# Mus musculus Ndrg1 – Protein NDRG1 (entries 1 to 273 of 547)

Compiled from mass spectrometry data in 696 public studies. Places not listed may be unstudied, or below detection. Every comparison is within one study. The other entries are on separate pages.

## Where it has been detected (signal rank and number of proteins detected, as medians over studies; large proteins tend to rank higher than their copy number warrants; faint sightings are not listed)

* sciatic nerve  no. 110 of 5500 (6 studies, 73 to 140)
* kidney cortex  no. 61 of 1700 (2 studies, 34 to 88)
* dorsal root ganglion  no. 130 of 7900 (3 studies, 130 to 210)
* lung fibroblasts  no. 170 of 7100 (1 study)
* peripheral nerve  no. 110 of 2900 (1 study)
* kidney (Mus musculus with Mouse kidney parvovirus)  no. 93 of 2100 (1 study)
* nucleus pulposus  no. 150 of 4300 (1 study)
* kidney  no. 180 of 4600 (29 studies, middle half 120 to 280)
* kidney tubules  no. 250 of 6100 (2 studies, 99 to 400)
* pancreatic cancer cells  no. 300 of 7100 (1 study)
* lens fiber cells  no. 180 of 2300 (1 study)
* abscess interface (Mus musculus with Staphylococcus aureus)  no. 180 of 2200 (1 study)
* circle of Willis  no. 250 of 4000 (1 study)
* trachea  no. 150 of 1300 (1 study)
* kidney abscess (Mus musculus with Staphylococcus aureus)  no. 190 of 2100 (1 study)
* liver sinusoidal endothelial cells  no. 340 of 6500 (1 study)
* PMJ2-R cells  no. 86 of 370 (1 study)
* spinal cord  no. 280 of 3300 (6 studies, 130 to 1400)
* Renca cells  no. 190 of 920 (1 study)
* Paneth cells (Mus musculus with Salmonella enterica)  no. 430 of 4600 (1 study)
* middle cerebral artery  no. 210 of 1100 (1 study)
* liver endothelial cells  no. 430 of 4100 (1 study)
* RAW264.7 cells  no. 490 of 5100 (4 studies, 380 to 990)
* Paneth cells  no. 470 of 4600 (1 study)
* brain endothelial cells  no. 420 of 3700 (6 studies, 300 to 530)
* corpus callosum  no. 530 of 5100 (2 studies, 230 to 840)
* renal proximal tubule cells  no. 340 of 2000 (1 study)
* cochlea  no. 270 of 1300 (1 study)
* intestinal epithelial cells  no. 660 of 7300 (1 study)
* glomerulus  no. 510 of 4200 (5 studies, 250 to 1100)
* cancer-associated fibroblasts  no. 600 of 5500 (1 study)
* BMA3.1A7 cells  no. 620 of 5500 (1 study)
* mast cells  no. 670 of 6600 (1 study)
* midbrain  no. 630 of 5100 (1 study)
* urine  no. 220 of 640 (3 studies, 140 to 450)
* γδT17 cells  no. 710 of 6100 (1 study)
* immortalized bone marrow-derived macrophages  no. 640 of 4400 (5 studies, 580 to 1500)
* olfactory bulb  no. 590 of 3600 (3 studies, 570 to 1100)
* small cell lung cancer cells  no. 750 of 5700 (1 study)
* iKras PDAC cells  no. 710 of 5100 (1 study)
* cerebral microvessels  no. 490 of 2300 (1 study)
* colon epithelial cells  no. 720 of 4700 (5 studies, 690 to 1900)
* pancreas  no. 550 of 2700 (5 studies, 200 to 680)
* striatum  no. 720 of 4700 (11 studies, middle half 650 to 1200)
* proximal colon  no. 820 of 5900 (1 study)
* thalamus  no. 770 of 5200 (2 studies, 520 to 1000)
* pulmonary artery smooth muscle cells  no. 520 of 2200 (1 study)
* small mesenteric artery  no. 360 of 1100 (1 study)
* IMG microglial cells  no. 980 of 7700 (2 studies, 960 to 1000)
* hypothalamus  no. 700 of 3900 (9 studies, middle half 620 to 790)
* podocytes  no. 850 of 5500 (2 studies, 600 to 1100)
* lens  no. 640 of 3100 (2 studies, 260 to 1000)
* glomerular endothelial cells  no. 730 of 4000 (1 study)
* EpH4 cells  no. 500 of 1800 (1 study)
* ventral mesencephalon  no. 450 of 1500 (1 study)
* MEF cells  no. 850 of 5100 (1 study)
* retina  no. 660 of 3100 (15 studies, middle half 600 to 1000)
* frontal cortex  no. 790 of 4200 (3 studies, 570 to 1200)
* intestinal organoids  no. 820 of 4600 (3 studies, 160 to 1300)
* blastocyst  no. 810 of 4300 (4 studies, 49 to 2200)
* distal colon  no. 950 of 6000 (1 study)
* astrocytes  no. 1000 of 6800 (2 studies, 970 to 1100)
* ventral tegmental area  no. 710 of 3200 (1 study)
* neural retina  no. 1000 of 6200 (2 studies, 910 to 1100)
* hippocampal neurons  no. 1100 of 7300 (2 studies, 810 to 1400)
* TtT/GF cells  no. 580 of 2000 (1 study)
* Th2 cells  no. 1100 of 7200 (2 studies, 690 to 1600)
* cecum  no. 870 of 4200 (1 study)
* suprachiasmatic nucleus  no. 530 of 1500 (1 study)
* glomeruli  no. 1300 of 9700 (1 study)
* thoracic aorta  no. 1200 of 7900 (1 study)
* activated T cells  no. 660 of 2300 (1 study)
* BV-2 cells  no. 1100 of 6000 (5 studies, 300 to 2300)
* medial forebrain bundle  no. 550 of 1500 (1 study)
* brainstem  no. 1000 of 5000 (2 studies, 400 to 1600)
* cerebellum  no. 1000 of 4500 (10 studies, middle half 710 to 1500)
* NIH-3T3 cells  no. 1100 of 4900 (7 studies, 460 to 2300)
* subcutaneous adipose tissue  no. 1200 of 6200 (2 studies, 1100 to 1300)
* caudate putamen  no. 580 of 1500 (1 study)
* mesangial cells  no. 910 of 3500 (1 study)
* colon  no. 910 of 3400 (11 studies, middle half 880 to 1100)
* fibroblasts  no. 1200 of 6400 (2 studies, 830 to 1700)
* colon secretory progenitor cells  no. 530 of 1100 (1 study)
* kidney medullary cells  no. 1000 of 4200 (1 study)
* colon epithelium (Mus musculus with Citrobacter rodentium)  no. 1200 of 6300 (1 study)
* activated splenocytes  no. 1100 of 5000 (1 study)
* cortex  no. 920 of 3400 (4 studies, 790 to 1400)
* cytotoxic T cells  no. 1300 of 6600 (5 studies, 800 to 2700)
* cortico-hippocampal neurons  no. 990 of 3800 (1 study)
* cerebral cortex  no. 1100 of 4500 (15 studies, middle half 860 to 1600)
* intestine  no. 1400 of 7600 (3 studies, 1100 to 2800)
* bone marrow monocytes  no. 1000 of 4100 (1 study)
* AML12 cells  no. 1000 of 4100 (3 studies, 650 to 1300)
* aorta  no. 990 of 3600 (5 studies, 480 to 1200)
* paw skin  no. 1400 of 6900 (2 studies, 910 to 1900)
* intestinal crypts  no. 1100 of 4100 (1 study)
* Hepa 1-6 cells  no. 1300 of 6100 (2 studies)
* preMegE bone marrow progenitors  no. 1100 of 4200 (1 study)
* bone marrow-derived dendritic cells  no. 960 of 3200 (1 study)
* cortical neurons  no. 1200 of 5200 (8 studies, middle half 1000 to 1600)
* colon (Mus musculus with Citrobacter rodentium)  no. 1200 of 4700 (1 study)
* Hoxb8-derived macrophages  no. 1200 of 5100 (2 studies, 1100 to 1400)
* ileum  no. 1400 of 6100 (1 study)
* hippocampus  no. 1100 of 4200 (43 studies, middle half 820 to 1400)
* pancreatic epithelial cells  no. 1300 of 5400 (1 study)
* C2C12 cells  no. 1400 of 6100 (2 studies, 1100 to 1600)
* primary neurons  no. 1700 of 9200 (1 study)
* Ba/F3 cells  no. 1300 of 5300 (2 studies, 260 to 2300)
* bone marrow inflammatory monocytes  no. 1500 of 6700 (1 study)
* visceral adipose tissue  no. 1400 of 6300 (2 studies, 1200 to 1700)
* lung adenocarcinoma cells  no. 1300 of 5500 (1 study)
* hepatocytes  no. 1500 of 6600 (3 studies, 1100 to 2600)
* cecal submucosal edema  no. 810 of 2100 (1 study)
* Th17 cells  no. 1200 of 4600 (2 studies, 530 to 1900)
* pancreatic islets  no. 1400 of 5700 (6 studies, 1000 to 1700)
* MutuDC cells  no. 1500 of 6400 (1 study)
* mixed forebrain culture  no. 1100 of 3300 (1 study)
* primary hepatocytes  no. 1300 of 4900 (2 studies, 490 to 2100)
* cultured hippocampal neurons  no. 1200 of 4400 (1 study)
* C2C12 myoblasts  no. 780 of 1700 (1 study)
* cortical GFP-negative cells  no. 1200 of 3900 (2 studies, 1100 to 1300)
* T cells  no. 1600 of 6800 (2 studies, 650 to 2600)
* hematopoietic stem cells  no. 770 of 1500 (3 studies, 500 to 1400)
* tear fluid  no. 640 of 1100 (1 study)
* mIMCD-3 cells  no. 1400 of 5100 (2 studies)
* pancreatic cancer organoids  no. 1400 of 5100 (1 study)
* pericytes  no. 1400 of 5000 (1 study)
* subcutaneous white adipose tissue  no. 1600 of 6100 (3 studies, 1100 to 2300)
* forebrain  no. 1400 of 4700 (2 studies, 1200 to 1600)
* nucleus accumbens  no. 800 of 1500 (3 studies, 690 to 1300)
* brain  no. 1400 of 4700 (44 studies, middle half 830 to 2000)
* LM3 cells  no. 1600 of 5800 (1 study)
* large intestine  no. 1800 of 7300 (1 study)
* MPC3 cells  no. 1100 of 2500 (1 study)
* MIN6 cells  no. 1600 of 5600 (2 studies, 1000 to 2200)
* CGR8 cells  no. 1700 of 6000 (1 study)
* prefrontal cortex  no. 1600 of 5600 (4 studies, 1400 to 2000)
* colonic mucus  no. 860 of 1500 (1 study)
* epididymal white adipose tissue  no. 1500 of 4800 (5 studies, 1100 to 1900)
* stomach  no. 2000 of 7700 (3 studies, 1200 to 2800)
* macrophages  no. 1700 of 5500 (2 studies, 1400 to 2000)
* cortical neurons (Mus musculus with West Nile virus)  no. 1600 of 4800 (1 study)
* cortical thymic epithelial cells  no. 1200 of 2900 (1 study)
* dentate gyrus  no. 1400 of 3800 (2 studies, 930 to 1900)
* cerebrospinal fluid  no. 1200 of 2800 (1 study)
* colon absorptive progenitor cells  no. 940 of 1600 (1 study)
* gonadal white adipocytes  no. 2100 of 7600 (1 study)
* pancreatic beta cells  no. 1200 of 2700 (2 studies, 340 to 2100)
* adipose tissue  no. 1900 of 6500 (1 study)
* mammary tumor cells  no. 1300 of 2800 (2 studies, 760 to 1700)
* bone marrow-derived macrophages  no. 1800 of 5600 (10 studies, middle half 1400 to 2500)
* C2C12 myotubes  no. 1500 of 3700 (4 studies, 750 to 3100)
* AML cells  no. 1800 of 5600 (1 study)
* immortalized macrophages  no. 1400 of 3400 (2 studies, 580 to 2200)
* embryonic cerebral cortex  no. 2000 of 6200 (2 studies, 1500 to 2400)
* soleus muscle  no. 1700 of 4500 (6 studies, 1500 to 2400)
* jejunum  no. 2100 of 6700 (2 studies, 2000 to 2100)
* small intestine  no. 2000 of 6000 (2 studies, 1500 to 2400)
* back skin  no. 1500 of 3600 (1 study)
* gastric epithelial cells  no. 1700 of 4400 (1 study)
* spleen  no. 2200 of 7500 (9 studies, middle half 1900 to 2300)
* CD8+ T cells  no. 2100 of 6500 (12 studies, middle half 1300 to 3300)
* superior mesenteric artery  no. 1300 of 2400 (1 study)
* hematopoietic progenitor cells  no. 2100 of 6600 (1 study)
* motor cortex  no. 1200 of 2100 (1 study)
* T-cell blasts  no. 1800 of 4100 (1 study)
* aortic root  no. 1300 of 2400 (1 study)
* thymus  no. 2400 of 7800 (3 studies, 1600 to 2500)
* leukemia stem cells  no. 2200 of 6100 (2 studies, 2100 to 2200)
* lineage-negative bone marrow cells  no. 1800 of 4000 (1 study)
* aortic arch  no. 1200 of 1900 (2 studies, 1100 to 1400)
* embryonic fibroblasts  no. 2100 of 5300 (24 studies, middle half 1200 to 2700)
* liver-recruited macrophages  no. 1900 of 4600 (1 study)
* gonadal adipose tissue  no. 2300 of 6400 (1 study)
* femur  no. 1800 of 3700 (2 studies, 260 to 3300)
* skin  no. 1500 of 2600 (4 studies, 1100 to 2300)
* back skin dermis  no. 1300 of 1900 (1 study)
* cortical astrocytes  no. 1800 of 3900 (2 studies, 440 to 3200)
* neural progenitor cells  no. 1400 of 2400 (1 study)
* preCFU-E bone marrow progenitors  no. 2000 of 4400 (1 study)
* forepaw  no. 1700 of 3500 (1 study)
* CD4+ T cells  no. 2500 of 7100 (7 studies, 870 to 4100)
* skeletal muscle  no. 1800 of 3800 (8 studies, middle half 1500 to 2000)
* right atrium  no. 2200 of 5500 (2 studies, 2200 to 2300)
* ear dermis  no. 1300 of 2000 (1 study)
* bone marrow neutrophils  no. 1900 of 4100 (2 studies, 1800 to 2000)
* peritoneal mast cells  no. 2100 of 4700 (1 study)
* heart  no. 2000 of 4400 (21 studies, middle half 1800 to 2400)
* Pfa1 embryonic fibroblasts  no. 1600 of 2800 (1 study)
* tendon  no. 1700 of 3000 (2 studies, 1200 to 2100)
* brown adipose tissue  no. 2100 of 4700 (7 studies, 1300 to 3000)
* lung tumor  no. 2200 of 5000 (2 studies, 1300 to 3000)
* blood basophils  no. 1900 of 3700 (1 study)
* bEnd.3 cells  no. 2300 of 5300 (2 studies, 2100 to 2500)
* spinal cord macrophages  no. 2900 of 8400 (1 study)
* CT26 cells  no. 1500 of 2100 (1 study)
* lymph node T cells  no. 2700 of 7000 (1 study)
* Purkinje cells  no. 1600 of 2600 (1 study)
* heart infarct border zone  no. 1700 of 2900 (1 study)
* kidney glomerulus  no. 3000 of 8800 (1 study)
* B16 cells  no. 2400 of 5600 (1 study)
* small intestine epithelium  no. 2100 of 4200 (2 studies, 2000 to 2200)
* lung  no. 2600 of 6300 (13 studies, middle half 2000 to 3500)
* right ventricle  no. 2300 of 4900 (3 studies, 2100 to 2400)
* ML-1 cells  no. 2800 of 7000 (1 study)
* left ventricle  no. 2300 of 4900 (4 studies, 2200 to 2500)
* Pfa1 cells  no. 2100 of 4100 (1 study)
* heart left ventricle  no. 2200 of 4200 (3 studies, 1500 to 2800)
* natural killer cells  no. 2200 of 4600 (2 studies, 1400 to 3100)
* ovary  no. 2800 of 6900 (2 studies, 2500 to 3100)
* fetal liver HSPCs  no. 1900 of 3300 (1 study)
* left atrium  no. 2500 of 5300 (2 studies, 2400 to 2600)
* spermatogonia  no. 2900 of 7300 (1 study)
* J774A.1 cells  no. 2600 of 5900 (1 study)
* gastrocnemius muscle  no. 2100 of 3800 (4 studies, 1600 to 2600)
* hippocampal CA pyramidal cell layer  no. 2100 of 3800 (1 study)
* lung neutrophils  no. 2300 of 4200 (1 study)
* blood myeloid cells  no. 2700 of 6000 (1 study)
* calvarial osteoblasts  no. 2400 of 4800 (1 study)
* inhibitory forebrain neurons  no. 2200 of 3800 (1 study)
* hepatoma cells  no. 3300 of 8600 (1 study)
* testis  no. 3100 of 7200 (5 studies, 2300 to 3600)
* liver  no. 2700 of 5300 (53 studies, middle half 2200 to 3100)
* mammary xenograft tumor (Homo sapiens with Mus musculus)  no. 3300 of 8100 (1 study)
* MH22a cells  no. 2900 of 6300 (1 study)
* cardiomyocytes  no. 2800 of 5800 (2 studies, 2000 to 3700)
* cortical cultures (Mus musculus with Human alphaherpesvirus 1)  no. 2400 of 4100 (1 study)
* LLC cells  no. 2800 of 5500 (1 study)
* hippocampal graft (Homo sapiens with Mus musculus)  no. 3400 of 7600 (1 study)
* bone marrow  no. 3400 of 7600 (2 studies, 3000 to 3700)
* pelvis  no. 3100 of 6100 (1 study)
* quadriceps muscle  no. 2600 of 4200 (2 studies, 2100 to 3000)
* pluripotent stem cells  no. 3400 of 7000 (1 study)
* forebrain excitatory neurons  no. 2800 of 4700 (1 study)
* forearm bone  no. 3300 of 6400 (1 study)
* cardiac outflow tract  no. 3300 of 6200 (1 study)
* skin fibroblasts  no. 3100 of 5400 (1 study)
* induced regulatory T cells  no. 2600 of 3800 (1 study)
* cortical cultures  no. 2700 of 4200 (1 study)
* microglia  no. 3300 of 6100 (4 studies, 2100 to 4200)
* sperm  no. 2700 of 4200 (1 study)
* embryonic stem cells  no. 3400 of 6100 (7 studies, 1300 to 4200)
* neuroblastoma tumor  no. 4000 of 8200 (2 studies, 2700 to 5200)
* B16-F10 cells  no. 3800 of 7400 (1 study)
* CLU177 cells  no. 2800 of 4100 (1 study)
* bone marrow pro/pre-B cells  no. 2900 of 4200 (1 study)
* E0771 cells  no. 3500 of 6000 (1 study)
* spermatocytes  no. 3800 of 7000 (1 study)
* embryo head  no. 4000 of 7400 (1 study)
* N9 microglia  no. 3700 of 6300 (1 study)
* mini-oocytes  no. 3800 of 6000 (1 study)
* spinal cord neural stem cells  no. 3700 of 5400 (1 study)
* diaphragm  no. 4000 of 6100 (1 study)
* spinal cord stem cell cultures  no. 4600 of 7700 (1 study)
* tenocytes  no. 4200 of 6200 (1 study)
* B cells  no. 5000 of 7500 (1 study)
* posterior presomitic mesoderm  no. 5100 of 7400 (1 study)

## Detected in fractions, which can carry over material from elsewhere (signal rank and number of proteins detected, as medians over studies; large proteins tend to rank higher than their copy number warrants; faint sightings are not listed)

* kidney, nuclear extract  no. 98 of 7200 (1 study)
* sciatic nerve, myelin  no. 38 of 1000 (1 study)
* kidney, extracted fraction  no. 59 of 2300 (1 study)
* intestinal organoids, mitochondria  no. 120 of 2700 (1 study)
* brain and spinal cord, myelin  no. 160 of 4400 (1 study)
* cortical neuron neurites, neurites  no. 190 of 4500 (1 study)
* lens, membranes  no. 70 of 330 (1 study)
* MH-S cells, extracellular vesicles  no. 320 of 4300 (1 study)
* B16-F1 cells, extracellular vesicles  no. 200 of 1500 (1 study)
* brain, myelin  no. 150 of 640 (5 studies, 69 to 170)
* E0771 LM2 cells, plasma membrane  no. 350 of 3300 (1 study)
* kidney, integral membranes  no. 270 of 1700 (1 study)
* bone marrow, membranes  no. 680 of 8900 (1 study)
* brain microvessels, microvascular fragments  no. 710 of 9100 (1 study)
* Renca cells, extracellular vesicles  no. 220 of 840 (1 study)
* cortical neuron soma, soma  no. 600 of 5800 (1 study)